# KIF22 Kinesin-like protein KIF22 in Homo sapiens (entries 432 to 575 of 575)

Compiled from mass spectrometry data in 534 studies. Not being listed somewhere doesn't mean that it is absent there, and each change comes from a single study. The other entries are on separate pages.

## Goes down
RSL3 vs vehicle (DMSO) [human HT-1080 fibrosarcoma cells]: 1.4-fold (n=3)
PSTK knockout vs wild type [human HT-1080 cells]: 2-fold (n=5)
PHD2 and GSTP1 double knockout vs control [human HT29 colorectal cancer cells]: 3.1-fold (n=3)
replicative senescent vs proliferative [NP-40-insoluble fraction of human IMR90 lung fibroblasts]: 2.7-fold (n=4)
replicative senescent vs proliferative, both ATP-supplemented [NP-40-insoluble fraction of human IMR90 lung fibroblasts]: 3.1-fold (n=4)
replicative senescent vs proliferative [NP-40-soluble fraction of human IMR90 lung fibroblasts]: 3.3-fold (n=4)
replicative senescent vs proliferative, both ATP-supplemented [NP-40-soluble fraction of human IMR90 lung fibroblasts]: 4.2-fold (n=4)
replicative senescent vs proliferative [total lysate of human IMR90 lung fibroblasts]: 3.2-fold (n=4)
Inflachromene (5 days) vs untreated [proliferative early-passage human IMR90 lung fibroblasts]: quantified only in untreated (n=3)
DMAG-17 (3 days) vs untreated [proliferative early-passage human IMR90 lung fibroblasts]: 1.9-fold (n=3)
serum starvation (0.01% FBS, 1 day) vs complete medium [proliferative early-passage human IMR90 lung fibroblasts]: 9.5-fold (n=3)
hydrogen peroxide (2 h, lysed 24 h later) vs untreated [proliferative early-passage human IMR90 lung fibroblasts]: 2.6-fold (n=3)
replicative senescence vs proliferative cells [human IMR90 lung fibroblasts]: 2.5-fold (n=4)
replicative senescence vs proliferative [human IMR90 lung fibroblasts]: 1.9-fold (n=4)
replicative senescence vs proliferative, both treated with 8 uM Bortezomib for 4 h [human IMR90 lung fibroblasts]: 1.6-fold (n=4)
induced hepatocytes vs iPSCs, both control [induced hepatocytes differentiated from human iPSCs in culture vs human induced pluripotent stem cells]: quantified only in iPSC control (n=5)
Ngn2-induced neurons (18 days) vs hiPSCs [human hiPSC-derived Ngn2-induced neurons vs human hiPSCs]: 4.7-fold (n=2)
day 2 vs day 0 of neuronal differentiation [H9 human embryonic stem cells differentiating into induced neurons by NGN2 induction]: 1.9-fold (n=2)
day 4 vs day 0 of neuronal differentiation [H9 human embryonic stem cells differentiating into induced neurons by NGN2 induction]: 3.1-fold (n=2)
day 6 vs day 0 of neuronal differentiation [H9 human embryonic stem cells differentiating into induced neurons by NGN2 induction]: 3-fold (n=2)
day 8 vs day 0 of neuronal differentiation [H9 human embryonic stem cells differentiating into induced neurons by NGN2 induction]: 3.1-fold (n=2); this study has 2 more such comparisons
day 14 of neuronal induction vs undifferentiated iPSCs [human iPSC-derived cells carrying doxycycline-inducible NGN2, cultured feeder-free]: 7.5-fold (n=3)
day 60 vs day 5 of maturation, wild type [human iPSC-derived cardiomyocytes]: quantified only in WT day 5 (n=3)
day 60 vs day 5 of maturation, cTnC D65A mutant [human iPSC-derived cardiomyocytes]: quantified only in D65A day 5 (n=3)
day 17 of differentiation vs day 0 [human induced pluripotent stem cells differentiated into keratinocytes in culture]: 7.1-fold (n=5)
day 7 of neuronal differentiation vs undifferentiated iPSCs [human KOLF2.1J iPSCs differentiated into neurons in culture]: 7.3-fold (n=5)
day 10 of neuronal differentiation vs undifferentiated iPSCs [human KOLF2.1J iPSCs differentiated into neurons in culture]: 13-fold (n=5)
day 14 of neuronal differentiation vs undifferentiated iPSCs [human KOLF2.1J iPSCs differentiated into neurons in culture]: 15-fold (n=5)
day 21 of neuronal differentiation vs undifferentiated iPSCs [human KOLF2.1J iPSCs differentiated into neurons in culture]: 10-fold (n=5)
day 28 of neuronal differentiation vs undifferentiated iPSCs [human KOLF2.1J iPSCs differentiated into neurons in culture]: 8-fold (n=5)
day 5 vs day 0 of doxycycline-induced NGN3 differentiation [human NGN3-inducible iPSC-derived neurons (NGN3m line) differentiated in culture]: 17-fold (n=3)
day 5 vs day 3 of doxycycline-induced NGN3 differentiation [human NGN3-inducible iPSC-derived neurons (NGN3m line) differentiated in culture]: 17-fold (n=3)
day 4 of differentiation vs day 0 iPSCs [human Ff-I01 iPSCs differentiated into hepatocyte-like cells in 2D culture]: 2.3-fold (n=2)
day 7 of differentiation vs day 0 iPSCs [human Ff-I01 iPSCs differentiated into hepatocyte-like cells in 2D culture]: 1.9-fold (n=3)
day 9 of differentiation vs day 0 iPSCs [human Ff-I01 iPSCs differentiated into hepatocyte-like cells in 2D culture]: 1.5-fold (n=3)
day 11 of differentiation vs day 0 iPSCs [human Ff-I01 iPSCs differentiated into hepatocyte-like cells in 2D culture]: 2-fold (n=3); this study has 3 more such comparisons
apical-out suspension culture vs Matrigel culture, both in differentiation medium for 6 days [human jejunal enteroids derived from adult stem cells]: quantified only in Matrigel enteroids (n=4)
CTL019 CAR-T cells (3 days) vs no CAR-T cells, non-targeting control [human JeKo-1 mantle cell lymphoma cells with CRISPR activation]: 2.1-fold (n=3)
pitavastatin (24 h) vs DMSO, in BRAF-inhibitor resistant cells [human K029A melanoma cells]: 1.5-fold (n=3)
PMA vs untreated, in SNORD91A-inactivated cells [human K562 cells with SNORD91A gene inactivated]: 2.3-fold (n=4)
ATP6V1E1 knockdown vs non-targeting control [lysosomes isolated by Lyso-IP from human K562 CRISPRi cells (total lysosomal extract)]: 2.7-fold (n=3)
10 nM R1881 vs ethanol vehicle [human LNCaP cells grown in charcoal-stripped serum medium]: 3-fold (n=3)
compound T (48 h) vs DMSO [human LNCaP cells]: 4.3-fold (n=3)
day 15 of differentiation vs day 0, wild type [human LUHMES cells differentiated towards neurons in culture]: 8.1-fold (n=3)
TGF-β1 (10 days) vs untreated [human MCF10A cells]: 1.3-fold (n=2)
STARD7 shRNA knockdown vs control shRNA [human MCF7 breast cancer cells]: 7-fold (n=3)
palbociclib (7 days) vs DMSO, in serum-containing medium [human MDA-MB-231 breast cancer cells]: 2.5-fold (n=2)
palbociclib (7 days) vs DMSO, serum-free medium for the last 24 h [human MDA-MB-231 breast cancer cells]: 2.2-fold (n=3)
doxycycline-induced CTTN knockdown vs uninduced [Mel-167 circulating melanoma tumor cell line with doxycycline-inducible CTTN shRNA]: 2.4-fold (n=3)
palbociclib (24 h) vs DMSO [human MM.1S multiple myeloma cells]: 2-fold (n=2)
YKL-06-102 (24 h) vs DMSO [human MM.1S multiple myeloma cells]: 1.8-fold (n=2)
E14 (1 µM, 18 h) vs DMSO [human MM.1S multiple myeloma cells]: 2.8-fold (n=4)
PMA (96 h) vs untreated [human MO3.13 oligodendroglial cell line]: 1.6-fold (n=3)
PMA vs untreated [human MO3.13 oligodendroglial cell line]: 2.3-fold (n=3)
crenolanib plus HPI-1 combination vs DMSO control [human MOLM-14 acute myeloid leukemia cells]: 1.7-fold (n=3)
ALKAL2 with lorlatinib vs ALKAL2 alone, 24 h [human NB1 neuroblastoma cells]: 2.1-fold (n=2)
IFN-γ (48 h) vs no IFN-γ, both with PTP4A1 siRNA [human NCI-H1944 lung adenocarcinoma cells]: 1.6-fold (n=3)
doxycycline-induced CDS2 knockout vs DMSO vehicle [human OMM2.5 uveal melanoma cells expressing Cas9 with a doxycycline-inducible CDS2 sgRNA]: 3.3-fold (n=3)
RMC-7977 (24 h) vs DMSO [human PANC-1 pancreatic cancer cells]: 2.8-fold (n=3)
RMC-7977 (168 h) vs DMSO [human PANC-1 pancreatic cancer cells]: 3.3-fold (n=3)
sotorasib (3 days) vs DMSO [human pancreatic ductal adenocarcinoma cells]: 1.8-fold (n=3)
sotorasib (5 days) vs DMSO [human pancreatic ductal adenocarcinoma cells]: 1.9-fold (n=3)
day 59 duct-like organoids vs day 13 pancreatic progenitors [pancreatic cells differentiated in vitro from human embryonic stem cell line HUES8]: 2-fold (n=3)
compound T (48 h) vs DMSO [human PC3 cells]: 5.3-fold (n=3)
FT671 vs DMSO, undifferentiated [human SH-SY5Y neuroblastoma cells]: 2.5-fold (n=3)
differentiation for 10 days vs undifferentiated, wild type [human SH-SY5Y neuroblastoma cells]: quantified only in WT undifferentiated (n=3)
10-fold excess cysteine vs complete medium (24 h) [human SKBR3 cells]: 2.1-fold (n=3)
hypoxia vs normoxia, both at pH 6.4 [human SW1222 colorectal cancer cells]: 3.2-fold (n=3)
acidic pH 6.4 vs pH 7.4, both in hypoxia [human SW1222 colorectal cancer cells]: 2.8-fold (n=3)
day 60 vs day 40 [intact dorsal forebrain-enriched telencephalic organoids grown from human H9 embryonic stem cells]: 1.4-fold (n=3)
day 90 vs day 60 [intact dorsal forebrain-enriched telencephalic organoids grown from human H9 embryonic stem cells]: 1.4-fold (n=3)
2% DMSO vs N2B27 medium without DMSO [human naive pluripotent stem cells differentiated in 2D culture toward trophectoderm]: 1.6-fold
TBXT-inhibiting DARPin D4 vs control DARPin E3_5, both with non-targeting sgRNA [human UM-Chor1 chordoma cells expressing Cas9]: 2.9-fold (n=3)
TBXT-inhibiting DARPin D4 vs control DARPin E3_5, both with IGFBP3 knockout [human UM-Chor1 chordoma cells expressing Cas9]: 3.8-fold (n=3)
100 mM ethanol for 48 h vs untreated [human VL-17A cells (HepG2 derivative overexpressing alcohol dehydrogenase and CYP2E1)]: 2-fold (n=5)
etoposide-resistant WERI-ETOR vs parental WERI-RB1 [human WERI-RB1 retinoblastoma cells]: 1.5-fold (n=5)

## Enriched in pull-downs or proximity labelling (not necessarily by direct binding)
ARNTL pull-down vs IgG, enzalutamide-resistant 42D cells [RIME pull-downs from human 42D enzalutamide-resistant prostate cancer cells]: quantified only in ARNTL 42D (n=4)
BRD9-TurboID vs mCherry-TurboID control [streptavidin pull-downs of biotinylated proteins from human A549 cells expressing BRD9-TurboID vs streptavidin pull-downs of biotinylated proteins from human A549 cells expressing mCherry-TurboID]: 3.3-fold (n=3)
UXT BioID vs EGFP BioID, starvation [streptavidin pull-downs of BioID-labelled proteins from human Flp-In T-REx 293 cells]: 2.1-fold (n=3)
SRBD1-HA pull-down vs parental cells without HA tag [anti-HA pull-downs from formaldehyde-crosslinked human HAP1 cells]: 5.6-fold (n=4)
EdU-biotin nascent DNA pull-down vs no biotin-azide control [nascent DNA iPOND pull-downs from human HCT116 cells]: quantified only in untreated (n=3)
GFP-METTL9 pull-down vs GFP alone [GFP-Trap pull-downs from human HEK-293 T-REx Flp-In cells]: 5.2-fold (n=3)
EHMT2-BirA*Flag pull-down vs BirA*Flag alone [streptavidin pull-downs from human HEK293 cells]: 13-fold (n=3)
eGFP-FAN1 pull-down vs parental cells without GFP-FAN1 [GFP-Trap pull-downs from nuclear-enriched extracts of human HEK293 Flp-In T-REx cells]: 3.5-fold (n=4)
ZBTB11-GFP pull-down vs GFP alone [anti-GFP chromatin pull-downs from human HEK293T cells with doxycycline-induced GFP-tagged protein]: quantified only in ZBTB11-GFP (n=2)
ZBTB7A-GFP pull-down vs GFP alone [anti-GFP chromatin pull-downs from human HEK293T cells with doxycycline-induced GFP-tagged protein]: quantified only in ZBTB7A-GFP (n=2)
GFP-TRIB2 pull-down vs GFP alone [anti-GFP pull-downs from human HEK293T cells transiently expressing GFP-fusion proteins]: 3.1-fold (n=3)
TurboID-FOXQ1 pull-down vs TurboID alone [streptavidin pull-downs from human HEK293T cells expressing TurboID, treated with biotin]: 4.3-fold (n=4)
TurboID-FOXL1 pull-down vs TurboID alone [streptavidin pull-downs from human 293T cells expressing TurboID]: 2.7-fold (n=3)
MAFG miniTurbo pull-down (DMSO) vs NLS-miniTurbo control [streptavidin pull-downs of biotinylated proteins from human HEK293T cells expressing miniTurbo fusions]: 17-fold (n=2)
Af1521 beads vs empty beads, with wild-type PARP14 expressed [Af1521 macrodomain pull-downs from human HEK293T cells expressing YFP-PARP14 vs empty control-bead pull-downs from human HEK293T cells expressing YFP-PARP14]: 3.4-fold (n=5, technical repeats)
Af1521 beads vs empty beads, with macrodomain 1 mutant PARP14 expressed [Af1521 macrodomain pull-downs from human HEK293T cells expressing YFP-PARP14 vs empty control-bead pull-downs from human HEK293T cells expressing YFP-PARP14]: 3.5-fold (n=5, technical repeats)
EV RNA-tagged pull-down vs control, 1 h co-incubation [RNA-binding protein pull-downs from human Jurkat T cells co-incubated with EVs from RBE cells]: 4.1-fold (n=3)
EV RNA-tagged pull-down vs control, 3 h co-incubation [RNA-binding protein pull-downs from human Jurkat T cells co-incubated with EVs from RBE cells]: 3.4-fold (n=3)
MYB ChIP vs IgG ChIP, both DMSO-treated [ChIP pull-downs of crosslinked chromatin from human Jurkat cells]: 2.3-fold (n=4)
NEK5-BioID pull-down vs empty-vector BioID [streptavidin pull-downs of biotinylated proteins from human MCF-10A breast epithelial cells stably expressing BioID fusions]: quantified only in NEK5-BioID (n=3)
GFP-PRICKLE1 pull-down vs GFP alone [anti-GFP pull-downs from human MDA-MB-231 breast cancer cells stably expressing GFP or GFP-PRICKLE1]: quantified only in GFP-PRICKLE1 (n=2)
EZH2 ProtA-TurboID vs IgG control, after DMSO [human NCI-H69 small cell lung cancer cells]: 2.4-fold (n=3)
anti-BCOR pull-down vs rabbit IgG, DMSO-treated cells [RIME pull-downs from human OCI-Ly7 lymphoma cells]: 2.1-fold (n=4)
TurboID-Δ133p53α pull-down vs TurboID alone [streptavidin pull-downs from human U2OS Flp-In T-REx cells expressing TurboID fusions, induced with tetracycline for 24 h]: 2.3-fold (n=3)
SUMO2/3 pull-down vs IgG control pull-down, vehicle-treated [RIME chromatin pull-downs from human VCaP cells]: quantified only in SUMO DMSO vehicle (n=3)

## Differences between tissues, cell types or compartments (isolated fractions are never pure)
nucleus vs cytoplasm in mock-infected cells [Homo sapiens cultured cells]: 75-fold higher (n=4)
fibroblasts vs iPSCs [Homo sapiens]: 3.7-fold lower (n=3)
foreskin fibroblasts vs H9 embryonic stem cells [Homo sapiens]: 1.7-fold lower (n=3)
foreskin fibroblasts vs HS980 embryonic stem cells [Homo sapiens]: 1.6-fold lower (n=3)
nuclear vs cytoplasmic fraction, mock-infected [Homo sapiens foreskin fibroblasts]: 4-fold higher (n=3)
immortalized HCMEC/D3 cells vs primary HBMVEC [Homo sapiens]: 3.8-fold higher (n=3)
nuclear fraction vs cytoplasmic fraction [Homo sapiens HEK293F cells]: 13-fold higher (n=4)
HepG2 cells vs PH5CH hepatocytes [Homo sapiens]: 1.8-fold lower (n=3)
HLE cells vs PH5CH hepatocytes [Homo sapiens]: 1.5-fold lower (n=3)
HUVECs vs iPSCs [Homo sapiens]: 20-fold lower (n=3)
100,000 g pellet vs 10,000 g pellet [extracellular vesicles from conditioned medium of human Jurkat cells]: 4-fold lower (n=3)
nucleus vs whole cell input [human neural stem cells]: 4.3-fold higher (n=4)
nucleus vs cytosol [human neural stem cells]: 18-fold higher (n=4)
PC3 vs 22RV1 cells, both vehicle controls in full medium [Homo sapiens]: 3.2-fold lower (n=2)
RS4;11 B-ALL cells vs EBV B lymphoblastoid cells [Homo sapiens cell surface]: 3.5-fold higher (n=3)
SCC-25 cells vs HSC-6 cells [Homo sapiens]: 1.9-fold lower (n=3)

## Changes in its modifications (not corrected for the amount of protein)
S412 phosphorylation (Q14807): HBSS starvation (1 h) vs fed DMEM [human A549 cells]: 2-fold lower (n=6)
S412 phosphorylation (Q14807): 30 min anti-IgM stimulation vs unstimulated, both with DMSO solvent [human BL-2 Burkitt lymphoma cells]: 1.4-fold lower (n=2)
S412 phosphorylation (Q14807): 10% serum (10 min) vs untreated [human BT-474 cells]: 1.6-fold higher (n=4)
S412 phosphorylation (Q14807): orthochromatic stage vs polychromatophilic stage [FACS-sorted erythroid cells from in vitro differentiation of human CD34+ hematopoietic stem and progenitor cells]: 4.9-fold lower (n=4)
S412 phosphorylation (Q14807): 10% serum (10 min) vs untreated [human HaCaT cells]: 3.2-fold lower (n=4)
S412 phosphorylation (Q14807): copanlisib (24 h) vs vehicle control (24 h) [human pancreatic ductal adenocarcinoma cells]: 1.7-fold lower (n=3)
S412 phosphorylation (Q14807): copanlisib plus subasumstat (24 h) vs vehicle control (24 h) [human pancreatic ductal adenocarcinoma cells]: 1.7-fold lower (n=3)
S412 phosphorylation (Q14807): USP7 inhibitor (4 h) vs untreated [human retinal pigment epithelial cells]: 1.8-fold higher (n=2)
S412 phosphorylation (Q14807): okadaic acid vs untreated [human retinal pigment epithelial cells]: 1.6-fold lower (n=3)
S412 phosphorylation (Q14807): insulin (10 nM, 15 min) vs unstimulated [human SH-SY5Y neuroblastoma cells, serum-starved for 4 h]: 1.5-fold higher (n=5)
S543 phosphorylation (Q14807): HBSS starvation (1 h) vs fed DMEM [human A549 cells]: 1.7-fold lower (n=6)
S543 phosphorylation (Q14807): orthochromatic stage vs polychromatophilic stage [FACS-sorted erythroid cells from in vitro differentiation of human CD34+ hematopoietic stem and progenitor cells]: 2.2-fold lower (n=4)
S543 phosphorylation (Q14807): vvDD-IL2 vaccinia virus infection vs mock [human PANC-1 pancreatic carcinoma cells]: 1.6-fold lower (n=4)
S543 phosphorylation (Q14807): copanlisib plus subasumstat (24 h) vs vehicle control (24 h) [human pancreatic ductal adenocarcinoma cells]: 1.8-fold lower (n=3)
S543 phosphorylation (Q14807): 10 µM ALGERNON (72 h) vs untreated [human U251 glioblastoma cells]: 1.8-fold higher (n=4)
S562 phosphorylation (Q14807): 30 min anti-IgM stimulation vs unstimulated, both with DMSO solvent [human BL-2 Burkitt lymphoma cells]: 2-fold higher (n=2)
S562 phosphorylation (Q14807): 10% serum (10 min) vs untreated [human DLD-1 cells]: 7.9-fold higher (n=4)
S562 phosphorylation (Q14807): vvDD-IL2 vaccinia virus infection vs mock [human PANC-1 pancreatic carcinoma cells]: 1.6-fold higher (n=4)
S562 phosphorylation (Q14807): USP7 inhibitor (2 h) vs untreated [human retinal pigment epithelial cells]: 1.6-fold higher (n=3)
S562 phosphorylation (Q14807): USP7 inhibitor (4 h) vs untreated [human retinal pigment epithelial cells]: 1.9-fold higher (n=2)
S562 phosphorylation (Q14807): okadaic acid vs untreated [human retinal pigment epithelial cells]: 2.1-fold higher (n=3)
T463 phosphorylation (Q14807): HBSS starvation (1 h) vs fed DMEM [human A549 cells]: 3.6-fold lower (n=6)
T463 phosphorylation (Q14807): 30 min anti-IgM stimulation vs unstimulated, both with DMSO solvent [human BL-2 Burkitt lymphoma cells]: 1.8-fold lower (n=2)
T463 phosphorylation (Q14807): Salmonella infection (30 min) vs uninfected [human HCT116 cells]: 3.1-fold lower (n=3)
T463 phosphorylation (Q14807): Salmonella infection (2 h) vs uninfected [human HCT116 cells]: 3.2-fold lower (n=3)
T463 phosphorylation (Q14807): MRTX1257 (24 h) vs DMSO [human MIA PaCa-2 pancreatic cancer cells]: 1.4-fold lower (n=4)
T463 phosphorylation (Q14807): vvDD-IL2 vaccinia virus infection vs mock [human PANC-1 pancreatic carcinoma cells]: 2.1-fold lower (n=4)